# Acylcarnitines and sphingoid bases in plasma of adult female wild-type mice

Plasma from adult female wild-type mice, controls for the Dp16 Down syndrome model, was extracted with methanol. The extracts were analysed by positive-mode reversed-phase LC-MS for acylcarnitines and the sphingoid bases sphingosine and sphinganine. Acylcarnitines are fatty acids joined to carnitine so they can be carried into mitochondria for oxidation, and their plasma levels reflect fatty acid and amino acid catabolism.

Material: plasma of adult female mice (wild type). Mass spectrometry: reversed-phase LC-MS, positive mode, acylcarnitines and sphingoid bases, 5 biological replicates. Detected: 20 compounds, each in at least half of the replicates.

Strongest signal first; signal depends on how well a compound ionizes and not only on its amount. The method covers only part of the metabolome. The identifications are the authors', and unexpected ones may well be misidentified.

| rank | metabolite |
| --- | --- |
| 1 | CAR 2:0 |
| 2 | CAR 3:0 |
| 3 | CAR 4:0 |
| 4 | CAR 4:0;OH |
| 5 | CAR 16:0 |
| 6 | CAR 18:2 |
| 7 | CAR 5:0;OH |
| 8 | CAR 6:0 |
| 9 | CAR 20:4 |
| 10 | CAR 14:1 |
| 11 | CAR 5:0 |
| 12 | CAR 14:0 |
| 13 | CAR 16:1 |
| 14 | CAR 10:0 |
| 15 | CAR 8:0 |
| 16 | CAR 12:1 |
| 17 | CAR 12:0 |
| 18 | Sphingosine |
| 19 | Sphinganine |
| 20 | CAR 10:1 |

Acetylcarnitine (CAR 2:0) gives by far the strongest signal. It is followed by the short-chain propionyl- and butyrylcarnitine, and long-chain species such as palmitoylcarnitine are much weaker.